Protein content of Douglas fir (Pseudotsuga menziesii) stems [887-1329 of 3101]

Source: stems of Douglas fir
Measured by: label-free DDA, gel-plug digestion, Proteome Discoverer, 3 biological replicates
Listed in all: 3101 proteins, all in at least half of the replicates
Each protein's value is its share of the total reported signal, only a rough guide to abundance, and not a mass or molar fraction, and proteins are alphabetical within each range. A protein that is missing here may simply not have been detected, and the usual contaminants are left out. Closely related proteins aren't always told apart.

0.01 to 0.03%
PSME_00000005-RA, Alpha-crystallin domain 32.1, putative isoform 1
PSME_00000063-RA, Late embryogenesis abundant protein Lea14-A, putative
PSME_00000116-RA, YTH domain-containing family protein 1 isoform X1
PSME_00000148-RA, aldo-keto reductase family 4 member C9
PSME_00000168-RA, villin-3
PSME_00000258-RA, 60S ribosomal protein L14-1
PSME_00000474-RA, mitotic checkpoint protein BUB3.1
PSME_00000547-RA, glycine cleavage system H protein 2, mitochondrial
PSME_00000549-RA, proline iminopeptidase
PSME_00000597-RA, molybdopterin biosynthesis protein CNX1
PSME_00000860-RA, glutathione S-transferase L3-like isoform X1
PSME_00000946-RA, 4-hydroxy-3-methylbut-2-en-1-yl diphosphate synthase, chloroplastic
PSME_00001016-RA, protein argonaute 10
PSME_00001106-RA, subtilisin-like protease
PSME_00001167-RA, LOW QUALITY PROTEIN: 3-isopropylmalate dehydratase large subunit-like
PSME_00001168-RA, 3-isopropylmalate dehydratase large subunit
PSME_00001174-RA, photosystem II 44 kDa protein (chloroplast)
PSME_00001370-RA, thioredoxin-like protein AAED1, chloroplastic isoform X1
PSME_00001438-RA, proteasome subunit beta type-2-B
PSME_00001455-RA, Glucose-6-phosphate isomerase isoform 1
PSME_00001460-RA, ATP-dependent Clp protease proteolytic subunit 3, chloroplastic
PSME_00001475-RA, T-complex protein 1 subunit zeta
PSME_00001492-RA, la protein 1
PSME_00001498-RA, glucan endo-1,3-beta-glucosidase 7
PSME_00001539-RA, signal recognition particle 54 kDa protein 2-like
PSME_00001556-RA, not_annotated
PSME_00001833-RA, Rab2/RabB-family small GTPase
PSME_00001855-RA, ribonucleoprotein, chloroplast, putative
PSME_00001918-RA, serine/threonine-protein phosphatase 2A 65 kDa regulatory subunit A beta isoform
PSME_00001964-RA, Desiccation-related protein PCC13-62
PSME_00002089-RA, heat shock protein 83-like
PSME_00002235-RA, RNA-binding protein Nova-1 isoform X2
PSME_00002374-RA, heat shock 70 kDa protein 17
PSME_00002435-RA, expansin-like protein precursor
PSME_00002449-RA, 60S ribosomal protein L7-2
PSME_00002625-RA, acyl-CoA-binding domain-containing protein 1-like
PSME_00002673-RA, sister chromatid cohesion 1 protein 4
PSME_00002746-RA, DEAD-box ATP-dependent RNA helicase 38-like
PSME_00002905-RA, heparanase-like protein 3
PSME_00003097-RA, Mitogen-activated protein kinase kinase 6
PSME_00003425-RA, naringenin,2-oxoglutarate 3-dioxygenase-like
PSME_00003459-RA, stromal 70 kDa heat shock-related protein, chloroplastic-like
PSME_00003745-RA, L-gulonolactone oxidase
PSME_00003753-RA, 60S ribosomal protein L37a-like isoform X1
PSME_00003830-RA
PSME_00003877-RA, sucrose synthase 2
PSME_00004027-RA, 30S ribosomal protein S1, chloroplastic-like isoform X3
PSME_00004227-RA, ferredoxin-dependent glutamate synthase, chloroplastic
PSME_00004228-RA, ferredoxin-dependent glutamate synthase, chloroplastic isoform X1
PSME_00004353-RA, ATP-dependent 6-phosphofructokinase 5, chloroplastic-like isoform X1
PSME_00004437-RA, aminopeptidase M1
PSME_00004737-RA, prohibitin-1, mitochondrial
PSME_00004838-RA, vacuolar ATP synthase subunit C, putative
PSME_00005067-RA, target of Myb protein 1
PSME_00005252-RA, subtilisin-like protease
PSME_00005262-RA, bifunctional UDP-glucose 4-epimerase and UDP-xylose 4-epimerase 1 isoform X2
PSME_00005300-RA, carbamoyl-phosphate synthase large chain, chloroplastic-like
PSME_00005303-RA, heat shock protein 90-1
PSME_00005372-RA, 40S ribosomal protein S3a-like
PSME_00005472-RA, long chain acyl-CoA synthetase 4
PSME_00005490-RA, ubiquitin carboxyl-terminal hydrolase 6
PSME_00005491-RA, ubiquitin carboxyl-terminal hydrolase 6
PSME_00005834-RA, translocase of chloroplast 34, chloroplastic
PSME_00006154-RA, probable Xaa-Pro aminopeptidase P isoform X2
PSME_00006163-RA, AAA-type ATPase family protein
PSME_00006186-RA, citrate synthase, mitochondrial
PSME_00006238-RA, glucose-1-phosphate adenylyltransferase large subunit 1
PSME_00006299-RA, methylthioribose kinase
PSME_00006540-RA, MICOS complex subunit Mic10
PSME_00006614-RA, aldehyde dehydrogenase family 3 member H1
PSME_00006766-RA, acyl-coenzyme A thioesterase 9, mitochondrial
PSME_00006930-RA, translation elongation factor G, putative
PSME_00007110-RA, probable LRR receptor-like serine/threonine-protein kinase At1g56140
PSME_00007391-RA, gamma carbonic anhydrase-like 1, mitochondrial
PSME_00007485-RA, actin
PSME_00007495-RA, bifunctional epoxide hydrolase 2
PSME_00007528-RA, universal stress protein A-like protein
PSME_00007531-RA, translationally-controlled tumor protein homolog
PSME_00007758-RA, subtilisin-like protease SBT5.3
PSME_00007835-RA, thioredoxin H-type-like
PSME_00008130-RA, formation of crista junctions protein 1-like isoform X2
PSME_00008134-RA, not_annotated
PSME_00008135-RA, elongation factor Tu, mitochondrial-like isoform X1
PSME_00008159-RA, dolichyl-diphosphooligosaccharide--protein glycosyltransferase subunit 2, partial
PSME_00008228-RA, glycerophosphodiester phosphodiesterase GDPDL6
PSME_00008316-RA, probable pectinesterase/pectinesterase inhibitor 51
PSME_00008600-RA, glucosidase 2 subunit beta isoform X1
PSME_00008851-RA, endoglucanase 6
PSME_00009105-RA, rab family GTPase
PSME_00009115-RA, heparanase-like protein 3 isoform X1
PSME_00009118-RA, embryonic protein DC-8 isoform X1
PSME_00009380-RA, elongation factor 1-alpha
PSME_00009588-RA, acyl-CoA-binding domain-containing protein 4-like isoform X2
PSME_00009653-RA, acetyl-CoA carboxylase 1-like
PSME_00009823-RA, UDP-glycosyltransferase 74F2-like
PSME_00009835-RA, photosystem II 47 kDa protein (chloroplast)
PSME_00009974-RA, Cyanate hydratase, putative
PSME_00010347-RA, COP9 signalosome complex subunit 5b-like
PSME_00010362-RA, alpha-glucan water dikinase, chloroplastic
PSME_00010499-RA, nodal modulator 3
PSME_00010735-RA, ATP-dependent RNA helicase DBP2-like
PSME_00010900-RA, beta-galactosidase 9
PSME_00011004-RA, cell division protein FtsZ homolog 1, chloroplastic
PSME_00011120-RA, peroxisomal fatty acid beta-oxidation multifunctional protein AIM1-like
PSME_00011436-RA, carbamoyl-phosphate synthase small chain, chloroplastic-like
PSME_00011517-RA, protein ROOT HAIR DEFECTIVE 3 homolog 1
PSME_00011577-RA, GDSL esterase/lipase At2g04570-like
PSME_00011674-RA, haloacid dehalogenase-like hydrolase
PSME_00011968-RA, hemiasterlin resistant protein 1
PSME_00011995-RA, NAD-dependent malic enzyme 59 kDa isoform, mitochondrial
PSME_00012043-RA, aldose 1-epimerase family protein
PSME_00012066-RA, dynamin-related protein 4C-like
PSME_00012237-RA, NADPH--cytochrome P450 reductase-like
PSME_00012569-RA, Chain A family protein
PSME_00012675-RA, GDSL esterase/lipase At4g01130
PSME_00012693-RA, putative proline--tRNA ligase C19C7.06
PSME_00012769-RA, 2-alkenal reductase (NADP(+)-dependent)-like
PSME_00012872-RA, Copper ion binding isoform 1
PSME_00013274-RA, glutathione synthetase, chloroplastic
PSME_00013324-RA, lipase-like PAD4
PSME_00013554-RA, 4-alpha-glucanotransferase DPE2 isoform X2
PSME_00013611-RA, probable fructokinase-6, chloroplastic
PSME_00013615-RA, Endoplasmic reticulum vesicle transporter protein isoform 1
PSME_00013626-RA, Coatomer subunit delta
PSME_00013657-RA, peroxidase 5-like
PSME_00013746-RA, Vesicle-associated membrane protein 726 isoform 2
PSME_00013809-RA, 4-coumarate--CoA ligase-like 5
PSME_00013867-RA, nucleosome assembly protein family
PSME_00014085-RA, ribosomal protein S11 (chloroplast)
PSME_00014113-RA, WD-40 repeat-containing protein MSI1
PSME_00014172-RA, neutral alpha-glucosidase C isoform X2
PSME_00014323-RA, alpha-dioxygenase 1-like
PSME_00014377-RA, glutathione-s-transferase theta, gst, putative
PSME_00014443-RA, polyadenylate-binding protein RBP47B' isoform X1
PSME_00014444-RA, polyadenylate-binding protein RBP47B' isoform X2
PSME_00014571-RA, serine/threonine-protein phosphatase 5
PSME_00014875-RA, stress responsive A/B barrel domain protein
PSME_00014939-RA, Eukaryotic aspartyl protease family protein, putative isoform 1
PSME_00014971-RA, probable voltage-gated potassium channel subunit beta
PSME_00014988-RA, UDP-glycosyltransferase 86A1
PSME_00014992-RA, NAD(P)-binding Rossmann-fold superfamily protein isoform 2, partial
PSME_00015245-RA, pentatricopeptide repeat-containing protein At4g32450, mitochondrial-like
PSME_00015568-RA, 4-coumarate--CoA ligase 2
PSME_00015601-RA, hexokinase-2-like
PSME_00015642-RA, staphylococcal nuclease domain-containing protein 1
PSME_00015720-RA, peroxisomal membrane protein 11C-like
PSME_00015956-RA, photosystem II stability/assembly factor HCF136, chloroplastic-like isoform X1
PSME_00016260-RA, chaperone protein ClpB1
PSME_00016282-RA, FAM10 family protein At4g22670
PSME_00016306-RA, 40S ribosomal protein S19-3
PSME_00016437-RA, LIM domain-containing protein WLIM1 isoform X1
PSME_00016525-RA, galactokinase
PSME_00016621-RA, 60S ribosomal protein L17-2-like isoform X1
PSME_00016651-RA, nascent polypeptide-associated complex subunit alpha-like protein 1
PSME_00016793-RA, T-complex protein 1 subunit alpha
PSME_00016794-RA, T-complex protein 1 subunit alpha
PSME_00017116-RA, lipase-like PAD4
PSME_00017170-RA, probable aldo-keto reductase 1-like
PSME_00017189-RA, alpha-galactosidase/alpha-n-acetylgalactosaminidase, putative
PSME_00017330-RA, pyruvate, phosphate dikinase, chloroplastic
PSME_00017410-RA, phosphoenolpyruvate carboxykinase
PSME_00017519-RA, importin-5
PSME_00017977-RA, translation machinery-associated protein 22
PSME_00018037-RA, Phosphoglycerate mutase family protein
PSME_00018062-RA, ripening regulated protein DDTFR8
PSME_00018109-RA, DEAD-box ATP-dependent RNA helicase 3, chloroplastic
PSME_00018420-RA, pentatricopeptide repeat-containing protein At1g26460, mitochondrial
PSME_00018465-RA, 50S ribosomal protein L9, chloroplastic
PSME_00018691-RA, ATP-dependent Clp protease proteolytic subunit 2, mitochondrial-like
PSME_00018920-RA, 2-oxoglutarate dehydrogenase, mitochondrial-like
PSME_00019174-RA, probable beta-D-xylosidase 2
PSME_00019311-RA, nicotinate phosphoribosyltransferase isoform X2
PSME_00019362-RA, ubiquitin carboxyl-terminal hydrolase isozyme L3 isoform X1
PSME_00019437-RA, pyruvate kinase, cytosolic isozyme-like
PSME_00019769-RA, 26S protease regulatory subunit 6A homolog A
PSME_00020186-RA, photosystem I P700 chlorophyll A apoprotein A2
PSME_00020215-RA, 6-phosphogluconate dehydrogenase, decarboxylating 1, chloroplastic-like isoform X3
PSME_00020216-RA, ATPase 1, plasma membrane-type
PSME_00020335-RA, syntaxin-22
PSME_00020361-RA, Neutral/alkaline non-lysosomal ceramidase isoform 2
PSME_00020389-RA, peroxidase 4-like
PSME_00020498-RA, phospho-2-dehydro-3-deoxyheptonate aldolase 1, chloroplastic-like
PSME_00020560-RA, flowering time control protein FCA isoform X4
PSME_00020790-RA, ATP-dependent Clp protease proteolytic subunit-related protein 3, chloroplastic
PSME_00020935-RA, hydroxyacylglutathione hydrolase cytoplasmic
PSME_00020940-RA, small heat shock protein, chloroplastic
PSME_00020981-RA, fumarate hydratase 1, mitochondrial
PSME_00021242-RA, pyruvate dehydrogenase E1 component subunit beta
PSME_00021602-RA, 17.1 kDa class II heat shock protein
PSME_00022064-RA, cyprosin
PSME_00022126-RA, extradiol ring-cleavage dioxygenase-like
PSME_00022293-RA
PSME_00022398-RA, cysteine desulfurase 2, chloroplastic
PSME_00022417-RA, protein FLX-like 1
PSME_00022434-RA, ubiquitin carboxyl-terminal hydrolase 14 isoform X2
PSME_00022450-RA, patatin-like protein 2 isoform X2
PSME_00022495-RA, heterogeneous nuclear ribonucleoprotein 1-like isoform X1
PSME_00022532-RA, not_annotated
PSME_00022612-RA, dolichyl-diphosphooligosaccharide--protein glycosyltransferase subunit 1A
PSME_00022629-RA, beta-hexosaminidase 2
PSME_00022661-RA, ATP-dependent Clp protease proteolytic subunit 6, chloroplastic
PSME_00022708-RA, lysosomal Pro-X carboxypeptidase-like
PSME_00022740-RA, ABC transporter E family member 2 isoform X1
PSME_00022827-RA, omega-amidase,chloroplastic-like isoform X1
PSME_00022879-RA, myosin heavy chain, skeletal muscle
PSME_00023024-RA, protein BOBBER 1
PSME_00023262-RA, V-type proton ATPase subunit E
PSME_00023289-RA, dynamin-related protein 1E
PSME_00023415-RA, heterogeneous nuclear ribonucleoprotein 1
PSME_00023643-RA, selenoprotein O-like, partial
PSME_00023723-RA, 1-deoxy-D-xylulose 5-phosphate reductoisomerase, chloroplastic
PSME_00023785-RA, peptidyl-prolyl cis-trans isomerase CYP26-2, chloroplastic
PSME_00024073-RA
PSME_00024109-RA, ADP,ATP carrier protein 1, mitochondrial-like
PSME_00024375-RA, probable glutamate carboxypeptidase 2
PSME_00024376-RA, mitogen-activated protein kinase kinase 6
PSME_00024970-RA, calcium-dependent phosphotriesterase superfamily protein
PSME_00025314-RA, 3-ketoacyl-CoA thiolase 2, peroxisomal
PSME_00025376-RA, dipeptidyl-peptidase 5-like
PSME_00025702-RA, acetyl-CoA acetyltransferase, cytosolic 1
PSME_00025735-RA, 50S ribosomal protein L11, chloroplastic isoform X2
PSME_00026039-RA, ATP-citrate synthase alpha chain protein 2
PSME_00026715-RA, 10 kDa chaperonin-like
PSME_00026727-RA, peroxidase 36-like
PSME_00026776-RA, aspartic proteinase nepenthesin-1
PSME_00026861-RA, pectinesterase-like
PSME_00026888-RA, bifunctional monothiol glutaredoxin-S16, chloroplastic
PSME_00026889-RA, heavy metal-associated isoprenylated plant protein 26-like
PSME_00027039-RA, hexokinase
PSME_00027173-RA
PSME_00027247-RA, nuclear autoantigenic sperm protein
PSME_00027608-RA, tubulin beta-1 chain isoform X2
PSME_00027717-RA, eukaryotic translation initiation factor 3 subunit H
PSME_00027809-RA, 3-dehydroquinate synthase, chloroplastic
PSME_00027907-RA, elongation factor P-like
PSME_00027910-RA, aldo-keto reductase, putative
PSME_00028000-RA, thioredoxin H-type-like
PSME_00028418-RA, (R)-mandelonitrile lyase-like isoform X1
PSME_00028543-RA, UPF0160 protein C694.04c
PSME_00028556-RA, putative formamidase C869.04 isoform X3
PSME_00028685-RA, outer envelope pore protein 16-3, chloroplastic/mitochondrial
PSME_00028700-RA, dihydrofolate reductase-like
PSME_00028787-RA, Rieske (2Fe-2S) domain-containing protein
PSME_00028941-RA, low-temperature-induced cysteine proteinase
PSME_00028954-RA, universal stress protein A-like protein-like
PSME_00029121-RA, outer envelope protein 61
PSME_00029229-RA, Calcium-binding EF-hand family protein
PSME_00029244-RA, nucleolin
PSME_00029410-RA, Glycosyl hydrolase of Uncharacterized protein function (DUF1680), putative isoform 1
PSME_00029857-RA, acid phosphatase 1-like
PSME_00029871-RA, 28 kDa ribonucleoprotein, chloroplastic-like
PSME_00030482-RA, probable glutamyl endopeptidase, chloroplastic isoform X3
PSME_00030563-RA, organellar oligopeptidase A
PSME_00030720-RA, Chain A family protein
PSME_00030771-RA, L-gulonolactone oxidase-like
PSME_00030838-RA, probable carboxylesterase 8-like
PSME_00030912-RA, eukaryotic translation initiation factor 3 subunit F
PSME_00030925-RA, serine hydroxymethyltransferase 3, chloroplastic
PSME_00030956-RA, cytosolic isocitrate dehydrogenase
PSME_00031028-RA, UDP-glucuronic acid decarboxylase 2-like
PSME_00031047-RA, embryo-specific protein
PSME_00031660-RA, subtilisin-like protease SBT3.5
PSME_00032181-RA, superoxide dismutase
PSME_00032617-RA, aspartic proteinase nepenthesin-2-like
PSME_00032632-RA, Elongation factor Ts
PSME_00032881-RA, lysosomal beta glucosidase-like
PSME_00032898-RA, aldose 1-epimerase
PSME_00032969-RA, GEM-like 1
PSME_00033145-RA, 40S ribosomal protein S15 isoform X2
PSME_00033188-RA, probable pectinesterase/pectinesterase inhibitor 34
PSME_00033495-RA, peptidyl-prolyl cis-trans isomerase FKBP15-1-like
PSME_00033517-RA, probable carotenoid cleavage dioxygenase 4, chloroplastic
PSME_00033686-RA, Xyloglucan endotransglucosylase/hydrolase protein 32 isoform 1
PSME_00033691-RA, mitochondrial import receptor subunit TOM9-2-like
PSME_00033826-RA, allene oxide cyclase 2, chloroplastic-like
PSME_00034559-RA, ribosomal protein S8 (chloroplast)
PSME_00034768-RA, alanine--tRNA ligase
PSME_00034936-RA, protein TRIGALACTOSYLDIACYLGLYCEROL 2, chloroplastic-like isoform X1
PSME_00035171-RA, probable UMP/CMP kinase 3 isoform X1
PSME_00035217-RA, cell division cycle protein 48 homolog
PSME_00035266-RA, 7-deoxyloganetin glucosyltransferase
PSME_00035279-RA, bifunctional L-3-cyanoalanine synthase/cysteine synthase 2, mitochondrial isoform X1
PSME_00035333-RA, NADH--cytochrome b5 reductase 1-like
PSME_00035517-RA, coatomer subunit epsilon-1
PSME_00035569-RA, peroxisomal membrane protein PEX14-like isoform X3
PSME_00035590-RA, PTI1-like tyrosine-protein kinase 1 isoform X1
PSME_00036022-RA, ras-related protein RABA2a
PSME_00036140-RA, pheophorbide a oxygenase, chloroplastic
PSME_00036308-RA, basic 7S globulin 2 precursor small subunit, putative
PSME_00036347-RA, dnaJ homolog subfamily B member 13-like
PSME_00036591-RA, phosphoglycerate mutase
PSME_00036706-RA, DEAD-box ATP-dependent RNA helicase 37-like
PSME_00036911-RA, protein EXORDIUM-like 2
PSME_00037049-RA, DEAD-box ATP-dependent RNA helicase 37-like
PSME_00037112-RA, fructose-bisphosphate aldolase class-II protein
PSME_00037335-RA, protein RALF-like 33
PSME_00037360-RA, 60S ribosomal protein L10a-1-like
PSME_00037362-RA, 26S proteasome regulatory subunit 4 homolog A
PSME_00037484-RA, KH domain-containing protein At4g18375-like
PSME_00037551-RA, citrin precursor
PSME_00038031-RA, proliferating cell nuclear antigen
PSME_00038090-RA, probable carboxylesterase 15
PSME_00038222-RA, serine/threonine-protein phosphatase 5, partial
PSME_00039428-RA, DEAD-box ATP-dependent RNA helicase 53
PSME_00039708-RA
PSME_00039725-RA, mannan endo-1,4-beta-mannosidase 7
PSME_00040188-RA, mitochondrial phosphate carrier protein 3, mitochondrial
PSME_00040305-RA, UBP1-associated protein 2A-like
PSME_00040315-RA, 26S proteasome regulatory subunit 4 homolog B
PSME_00040596-RA, protein LIGHT-DEPENDENT SHORT HYPOCOTYLS 4
PSME_00040767-RA, 60S ribosomal protein L7-2
PSME_00040927-RA, CAMP-regulated phosphoprotein 19-related protein isoform 1
PSME_00041041-RA, clavaminate synthase-like protein At3g21360
PSME_00041186-RA, protein HOTHEAD-like isoform X1
PSME_00041395-RA
PSME_00041528-RA, zeaxanthin epoxidase, chloroplastic isoform X3
PSME_00041799-RA, LOW QUALITY PROTEIN: glutamate decarboxylase
PSME_00041977-RA, homocysteine S-methyltransferase 2
PSME_00042146-RA, nascent polypeptide-associated complex subunit alpha-like protein 1
PSME_00042388-RA, mitochondrial uncoupling protein 1-like
PSME_00042446-RA, syntaxin-52
PSME_00042482-RA, erlin-2-B
PSME_00042690-RA, calcium sensing receptor, chloroplastic
PSME_00042796-RA, Acid phosphatase 1
PSME_00043465-RA, glucose-6-phosphate 1-dehydrogenase, chloroplastic-like isoform X2
PSME_00043997-RA, ADP,ATP carrier protein 2, chloroplastic
PSME_00044176-RA, putative UDP-rhamnose:rhamnosyltransferase 1
PSME_00044511-RA, UBP1-associated protein 2C
PSME_00044646-RA
PSME_00044770-RA, 40S ribosomal protein S11 isoform X2
PSME_00044851-RA, isoflavone reductase-like protein
PSME_00044853-RA, 1-aminocyclopropane-1-carboxylate oxidase 5
PSME_00044960-RA, 4-hydroxyphenylpyruvate dioxygenase
PSME_00045033-RA, tubulin alpha-3 chain-like
PSME_00045047-RA, protein YLS2-like
PSME_00045229-RA, GDSL esterase/lipase At3g26430-like
PSME_00045501-RA, probable ribokinase isoform X1
PSME_00046317-RA, Uncharacterized protein isoform 1
PSME_00046448-RA, 2-oxoglutarate-iron(II)-dependent oxygenase
PSME_00046692-RA, LOW QUALITY PROTEIN: putative amidase C869.01
PSME_00047097-RA, Acyl-activating enzyme 7
PSME_00047352-RA, peroxidase 27-like
PSME_00047444-RA, aminoacyl tRNA synthase complex-interacting multifunctional protein 1
PSME_00047468-RA, probable nucleoredoxin 1
PSME_00047537-RA, glucan endo-1,3-beta-glucosidase
PSME_00047624-RA, dihydrolipoyllysine-residue acetyltransferase component 1 of pyruvate dehydrogenase complex, mitochondrial isoform X1
PSME_00048296-RA, protein HOTHEAD-like
PSME_00048381-RA, glycine-rich RNA-binding protein 3, mitochondrial-like
PSME_00049527-RA, eukaryotic initiation factor 4A-14
PSME_00049737-RA, actin
PSME_00049784-RA, light-regulated protein
PSME_00049876-RA, probable xyloglucan endotransglucosylase/hydrolase protein 10
PSME_00050089-RA, trans-cinnamate 4-monooxygenase
PSME_00050248-RA, Sar1-family small GTPase
PSME_00050308-RA, thioredoxin F-type, chloroplastic-like
PSME_00050468-RA, germin-like protein 12-2
PSME_00050490-RA, photosystem I reaction center subunit IV, chloroplastic-like
PSME_00050657-RA, 2-oxoacid-dependent dioxygenase
PSME_00050658-RA, thioredoxin H4-1-like isoform X2
PSME_00051846-RA, eukaryotic peptide chain release factor subunit 1-3
PSME_00051936-RA, IAA-amino acid hydrolase ILR1-like 6
PSME_00052009-RA, truncated FRIGIDA-like protein 1
PSME_00052104-RA, protein mago nashi homolog
PSME_00052158-RA, glutathione S-transferase U17-like
PSME_00052601-RA, methyl-CpG-binding domain-containing protein 11-like
PSME_00052691-RA, geraniol 8-hydroxylase
PSME_00052708-RA, not_annotated
PSME_00052770-RA, cysteine-rich receptor-like protein kinase 10
PSME_00052948-RA, 2-isopropylmalate synthase 2, chloroplastic
PSME_00053438-RA, threonine synthase, chloroplastic-like
PSME_00053452-RA, pyruvate kinase, cytosolic isozyme
PSME_00053936-RA, not_annotated
PSME_00054019-RA, probable cinnamyl alcohol dehydrogenase 1
PSME_00055291-RA, UDP-glycosyltransferase 74E1
PSME_00055465-RA, dihydropyrimidinase
PSME_00055952-RA, chloroplast stem-loop binding protein of 41 kDa a, chloroplastic
PSME_00055970-RA, beta-amylase 1, chloroplastic
PSME_00056914-RA, zinc finger CCCH domain-containing protein 14-like

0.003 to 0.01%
PSME_00000510-RA, serine/threonine protein phosphatase 2A 59 kDa regulatory subunit B' gamma isoform-like
PSME_00001084-RA, probable serine/threonine-protein kinase At4g35230
PSME_00001282-RA, ZCN9 protein
PSME_00001470-RA, proline synthase co-transcribed bacterial homolog protein isoform X2
PSME_00001524-RA, serine/threonine-protein phosphatase 6 regulatory subunit 3 isoform X3
PSME_00002360-RA, lactoylglutathione lyase
PSME_00002845-RA, protein SRG1
PSME_00004438-RA, aminopeptidase M1
PSME_00005124-RA, hexokinase-2-like
PSME_00005563-RA, vacuolar protein sorting-associated protein 4B
PSME_00005680-RA, ADP,ATP carrier protein 3, mitochondrial
PSME_00007486-RA, eukaryotic translation initiation factor 3 subunit I
PSME_00008131-RA, protein WEAK CHLOROPLAST MOVEMENT UNDER BLUE LIGHT 1
PSME_00008387-RA, beta-galactosidase 8
PSME_00010081-RA, tropinone reductase homolog
PSME_00010785-RA, 10 kDa chaperonin-like
PSME_00011991-RA, actin-like
PSME_00013310-RA, DNA damage-inducible protein 1 isoform X2
PSME_00013419-RA, dirigent protein 22-like
PSME_00013895-RA, translation factor GUF1 homolog, mitochondrial
PSME_00015026-RA, UDP-glucuronic acid decarboxylase 5
PSME_00015659-RA, dihydrolipoyl dehydrogenase 2, chloroplastic
PSME_00017126-RA, polyadenylation and cleavage factor homolog 4
PSME_00017396-RA, ureidoglycolate hydrolase, putative
PSME_00017628-RA, H/ACA ribonucleoprotein complex subunit 2-like protein
PSME_00018077-RA, ER membrane protein complex subunit 8/9 homolog
PSME_00018457-RA, T-complex protein 1 subunit beta-like
PSME_00018830-RA, L-ascorbate oxidase homolog
PSME_00019784-RA, protein TOC75-3, chloroplastic-like
PSME_00020211-RA, putative glucose-6-phosphate 1-epimerase
PSME_00020701-RA, 60S ribosomal protein L14-1
PSME_00021145-RA, phosphoribosylformylglycinamidine cyclo-ligase, chloroplastic/mitochondrial
PSME_00023313-RA, copper chaperone for superoxide dismutase, chloroplastic isoform X1
PSME_00023734-RA, T-complex protein 1 subunit delta-like
PSME_00024470-RA, ubiquitin domain-containing protein DSK2a-like
PSME_00024729-RA, LOW QUALITY PROTEIN: serine carboxypeptidase 2-like
PSME_00025101-RA, S-adenosylmethionine synthase 1
PSME_00025997-RA, peptide methionine sulfoxide reductase B5-like isoform X1
PSME_00026778-RA, multiple organellar RNA editing factor 2, chloroplastic-like
PSME_00026799-RA, nucleolin
PSME_00027175-RA, hydroxymethylglutaryl-CoA synthase-like isoform X2
PSME_00028197-RA, glycine--tRNA ligase 1, mitochondrial-like
PSME_00028525-RA, bifunctional protein FolD 4, chloroplastic isoform X1
PSME_00030199-RA
PSME_00030926-RA, uncharacterized oxidoreductase At1g06690, chloroplastic
PSME_00031180-RA, ABC transporter E family member 2
PSME_00032422-RA, calreticulin isoform X2
PSME_00032518-RA, thaumatin-like protein 1
PSME_00032957-RA, ribulose-phosphate 3-epimerase, cytoplasmic isoform
PSME_00033245-RA, dihydroflavonol-4-reductase
PSME_00034449-RA, G2484-1 protein, putative isoform 1
PSME_00037794-RA, germin-like protein subfamily 1 member 13-like
PSME_00037989-RA, serine/threonine-protein kinase SRK2E isoform X2
PSME_00041350-RA, glyoxylate/succinic semialdehyde reductase 2, chloroplastic
PSME_00041811-RA, serine/threonine-protein phosphatase BSL3
PSME_00041914-RA, glycine--tRNA ligase 1, mitochondrial-like
PSME_00041931-RA, heterogeneous nuclear ribonucleoprotein U-like protein 1 isoform X1
PSME_00042060-RA, beta-D-xylosidase 4
PSME_00043770-RA, ADP-ribosylation factor-like protein 8B
PSME_00046694-RA, Rubredoxin-like superfamily protein
PSME_00048526-RA, ubiquitin-fold modifier-conjugating enzyme 1
PSME_00053281-RA, activator of 90 kDa heat shock protein ATPase homolog
PSME_00054944-RA, UDP-glycosyltransferase 74E1
PSME_00056062-RA, probable rhamnose biosynthetic enzyme 1
PSME_00056987-RA, G1-like protein